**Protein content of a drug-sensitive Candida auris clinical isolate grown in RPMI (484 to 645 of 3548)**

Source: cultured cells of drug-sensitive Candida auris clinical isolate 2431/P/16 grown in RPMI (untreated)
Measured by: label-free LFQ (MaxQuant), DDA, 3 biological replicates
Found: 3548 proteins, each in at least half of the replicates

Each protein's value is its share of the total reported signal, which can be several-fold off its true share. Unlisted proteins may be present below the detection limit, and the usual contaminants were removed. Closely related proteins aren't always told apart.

484. WD_REPEATS_REGION domain-containing protein (B9J08_001265): 0.032%
485. 26S proteasome regulatory subunit RPN1 (B9J08_001783): 0.032%
486. Arginosuccinase (B9J08_002117): 0.032%
487. RRM domain-containing protein (B9J08_000226): 0.032%
488. BHLH domain-containing protein (B9J08_002230): 0.032%
489. Coatomer subunit beta (B9J08_001924): 0.032%
490. CRAL-TRIO domain-containing protein (B9J08_005552): 0.032%
491. Acyl carrier protein (B9J08_001821): 0.032%
492. Protoplast secreted protein 2 (B9J08_004839): 0.032%
493. Potassium/sodium efflux P-type ATPase, fungal-type (B9J08_002173): 0.032%
494. NAD(P)-bd_dom domain-containing protein (B9J08_001891): 0.032%
495. D-fructose-6-phosphate amidotransferase (B9J08_002632): 0.031%
496. 14-alpha-demethylase (ERG11): 0.031%
497. PCI domain-containing protein (B9J08_003669): 0.031%
498. Riboflavin synthase, alpha subunit (B9J08_001478): 0.031%
499. Dolichyl-phosphate-mannose--protein mannosyltransferase (B9J08_001216): 0.031%
500. PROTEASOME_ALPHA_1 domain-containing protein (B9J08_003435): 0.031%
501. Xaa-Pro aminopeptidase (B9J08_001642): 0.031%
502. Glutaminyl-tRNA synthetase (B9J08_003290): 0.031%
503. 26S protease regulatory subunit 6A (B9J08_003778): 0.031%
504. GOLD domain-containing protein (B9J08_005011): 0.031%
505. Dolichyl-diphosphooligosaccharide--protein glycotransferase (B9J08_000148): 0.031%
506. Eukaryotic translation initiation factor 3 subunit I (TIF34): 0.031%
507. Carboxypeptidase (B9J08_003793): 0.031%
508. Uncharacterized protein (B9J08_001202): 0.03%
509. Aminotran_1_2 domain-containing protein (B9J08_001648): 0.03%
510. Sugar phosphate phosphatase (B9J08_003993): 0.03%
511. Isocitrate lyase (B9J08_003374): 0.03%
512. superoxide dismutase (B9J08_001292): 0.03%
513. PROTEASOME_ALPHA_1 domain-containing protein (B9J08_000275): 0.03%
514. D-isomer specific 2-hydroxyacid dehydrogenase NAD-binding domain-containing protein (B9J08_000144): 0.03%
515. Cysteine synthase (B9J08_005428): 0.03%
516. Major facilitator superfamily (MFS) profile domain-containing protein (B9J08_002250): 0.03%
517. Vacuolar protein sorting-associated protein 1 (B9J08_000431): 0.03%
518. Cell division control protein 10 (B9J08_004834): 0.03%
519. PROTEASOME_ALPHA_1 domain-containing protein (B9J08_004503): 0.03%
520. 26S protease regulatory subunit 4 (B9J08_001085): 0.03%
521. V-type proton ATPase subunit (B9J08_003537): 0.03%
522. 26S protease regulatory subunit 7 (B9J08_001338): 0.03%
523. GH16 domain-containing protein (B9J08_002263): 0.03%
524. Uncharacterized protein (B9J08_002823): 0.03%
525. Coronin (B9J08_004936): 0.029%
526. Leukotriene A(4) hydrolase (B9J08_000602): 0.029%
527. Phosphotransferase (B9J08_005226): 0.029%
528. Adenylyl cyclase-associated protein (B9J08_005367): 0.029%
529. Prolyl-tRNA synthetase (B9J08_002115): 0.029%
530. Phospholipid:diacylglycerol acyltransferase (B9J08_004938): 0.029%
531. Gal_mutarotas_2 domain-containing protein (B9J08_001301): 0.029%
532. Aldo_ket_red domain-containing protein (B9J08_004941): 0.029%
533. Serine/threonine-protein phosphatase (B9J08_000462): 0.029%
534. Phosphoacetylglucosamine mutase (B9J08_002512): 0.029%
535. Aminopeptidase (B9J08_000023): 0.029%
536. Diphosphomevalonate decarboxylase (B9J08_001266): 0.029%
537. Methionine-tRNA ligase, beta subunit (B9J08_000351): 0.029%
538. Eukaryotic translation initiation factor 3 subunit B (PRT1): 0.029%
539. NADH-ubiquinone oxidoreductase 49 kDa subunit, mitochondrial (B9J08_003416): 0.029%
540. Protein transport protein SEC24 (B9J08_004554): 0.029%
541. Eukaryotic translation initiation factor 3 subunit H (B9J08_001877): 0.028%
542. Uncharacterized protein (B9J08_000027): 0.028%
543. Uncharacterized protein (B9J08_000790): 0.028%
544. Coatomer subunit beta (B9J08_004687): 0.028%
545. Uncharacterized protein (B9J08_005497): 0.028%
546. Ubiquitin-conjugating enzyme variant MMS2 (B9J08_002502): 0.028%
547. Arginase (B9J08_004292): 0.028%
548. FK506-binding protein (B9J08_004959): 0.028%
549. Proteasome subunit beta (B9J08_001477): 0.028%
550. UBC core domain-containing protein (B9J08_004658): 0.028%
551. Histone H2A.Z-specific chaperone CHZ1 (B9J08_002221): 0.028%
552. Aspartate-semialdehyde dehydrogenase (B9J08_003646): 0.028%
553. Probable electron transfer flavoprotein subunit beta (B9J08_002404): 0.028%
554. V-type proton ATPase subunit C (B9J08_005285): 0.028%
555. Uncharacterized protein (B9J08_004797): 0.028%
556. Major facilitator superfamily (MFS) profile domain-containing protein (B9J08_002110): 0.028%
557. UV excision repair protein RAD23 (B9J08_004856): 0.028%
558. HMG box domain-containing protein (B9J08_000268): 0.028%
559. ABC transporter ATP-binding protein ARB1 (B9J08_004129): 0.028%
560. Eukaryotic translation initiation factor 3 subunit C (NIP1): 0.028%
561. Protein transporter SEC13 (B9J08_001099): 0.028%
562. Uncharacterized protein (B9J08_005350): 0.028%
563. Uncharacterized protein (B9J08_000362): 0.028%
564. Survival factor 1 (B9J08_000654): 0.028%
565. Septin CDC11 (B9J08_004605): 0.028%
566. Eukaryotic translation initiation factor 3 subunit A (TIF32): 0.028%
567. DUF1748-domain-containing protein (B9J08_005435): 0.028%
568. Uncharacterized protein (B9J08_002436): 0.028%
569. VHS domain-containing protein (B9J08_000616): 0.028%
570. Uncharacterized protein (B9J08_004032): 0.028%
571. Uncharacterized protein (B9J08_003578): 0.028%
572. Uncharacterized protein (B9J08_000994): 0.028%
573. Glycogen [starch] synthase (B9J08_001025): 0.027%
574. 60S ribosomal protein L8 (B9J08_005153): 0.027%
575. TOG domain-containing protein (B9J08_002403): 0.027%
576. DNA helicase (B9J08_000087): 0.027%
577. J domain-containing protein (B9J08_001849): 0.027%
578. Uncharacterized protein (B9J08_004367): 0.027%
579. Translocation protein SEC66 (B9J08_000337): 0.027%
580. Dolichyl-diphosphooligosaccharide--protein glycosyltransferase subunit OST2 (B9J08_003445): 0.027%
581. Uncharacterized protein (B9J08_003511): 0.027%
582. YCII-related domain-containing protein (B9J08_002158): 0.027%
583. Complex I-B15 (B9J08_001010): 0.027%
584. Clp R domain-containing protein (B9J08_000476): 0.027%
585. Cytochrome b-c1 complex subunit 6, mitochondrial (B9J08_004433): 0.027%
586. Guanylate kinase (B9J08_002495): 0.027%
587. CUE domain-containing protein (B9J08_002526): 0.027%
588. Pyrroline-5-carboxylate reductase (B9J08_003510): 0.027%
589. Protein transport protein SEC23 (B9J08_001653): 0.027%
590. Pleiotropic ABC efflux transporter of multiple drugs CDR1 (CDR1): 0.027%
591. N-acetyltransferase domain-containing protein (B9J08_005443): 0.027%
592. RNA polymerase I, subunit RPA34.5 (B9J08_004035): 0.027%
593. S-methyl-5-thioadenosine phosphorylase (MEU1): 0.026%
594. Thioredoxin domain-containing protein (B9J08_004518): 0.026%
595. DUF1682-domain-containing protein (B9J08_002804): 0.026%
596. 26S proteasome regulatory subunit RPN2 (B9J08_000323): 0.026%
597. Eukaryotic peptide chain release factor subunit 1 (B9J08_002484): 0.026%
598. Protein phosphatase PP2A regulatory subunit A (B9J08_001230): 0.026%
599. Cell division control protein 3 (B9J08_003359): 0.026%
600. NTF2 domain-containing protein (B9J08_003010): 0.026%
601. Tryptophan synthase (B9J08_003349): 0.026%
602. NADH dehydrogenase [ubiquinone] iron-sulfur protein 8, mitochondrial (B9J08_002450): 0.026%
603. Transmembrane 9 superfamily member (B9J08_001788): 0.026%
604. Acetolactate synthase (B9J08_002629): 0.026%
605. T-complex protein 1, zeta subunit (B9J08_003771): 0.026%
606. Proteasome subunit alpha type-5 (B9J08_005129): 0.026%
607. Eukaryotic translation initiation factor 5B (B9J08_004230): 0.026%
608. Elongation of fatty acids protein (B9J08_000511): 0.026%
609. Non-specific serine/threonine protein kinase (B9J08_005396): 0.026%
610. Thioredoxin-like fold domain-containing protein (B9J08_004454): 0.026%
611. MICOS complex subunit MIC60 (B9J08_002989): 0.026%
612. Fimbrin (B9J08_001432): 0.026%
613. Alpha,alpha-trehalase (B9J08_003397): 0.026%
614. Programmed cell death protein 5 (B9J08_003987): 0.026%
615. Peroxisomal hydratase-dehydrogenase-epimerase (B9J08_002847): 0.025%
616. Proteasome subunit beta type-6 (B9J08_001406): 0.025%
617. Isocitrate dehydrogenase (B9J08_000980): 0.025%
618. Tryptophanyl-tRNA synthetase (B9J08_003918): 0.025%
619. DLH domain-containing protein (B9J08_001403): 0.025%
620. T-complex protein 1 subunit eta (B9J08_001461): 0.025%
621. Phospho-2-dehydro-3-deoxyheptonate aldolase (B9J08_003882): 0.025%
622. Eukaryotic peptide chain release factor GTP-binding subunit (B9J08_002399): 0.025%
623. Glutamate-5-semialdehyde dehydrogenase (B9J08_004764): 0.025%
624. Pyruvate carboxylase (B9J08_005201): 0.025%
625. CTP synthase (B9J08_004393): 0.025%
626. Arginyl-tRNA synthetase (B9J08_001049): 0.025%
627. Uncharacterized protein (B9J08_002481): 0.025%
628. SH3 domain-containing protein (B9J08_004607): 0.025%
629. T-complex protein 1 subunit gamma (B9J08_004338): 0.025%
630. Uncharacterized protein (B9J08_003597): 0.025%
631. 1-acyl-sn-glycerol-3-phosphate acyltransferase (B9J08_003959): 0.025%
632. Superoxide dismutase (B9J08_001381): 0.025%
633. Uncharacterized protein (B9J08_001148): 0.025%
634. CCT-alpha (B9J08_000264): 0.024%
635. Reverse transcriptase domain-containing protein (B9J08_003706): 0.024%
636. Malate dehydrogenase (B9J08_003466): 0.024%
637. Signal recognition particle SEC65 subunit (B9J08_001762): 0.024%
638. Mitogen-activated protein kinase (B9J08_004369): 0.024%
639. CCT-epsilon (B9J08_001136): 0.024%
640. Acyl-coenzyme A oxidase (B9J08_001740): 0.024%
641. Uroporphyrinogen decarboxylase (B9J08_001503): 0.024%
642. PLCXc domain-containing protein (B9J08_004962): 0.024%
643. Uncharacterized protein (B9J08_001646): 0.024%
644. C-22 sterol desaturase ERG5 (B9J08_002349): 0.024%
645. Serine aminopeptidase S33 domain-containing protein (B9J08_001582): 0.024%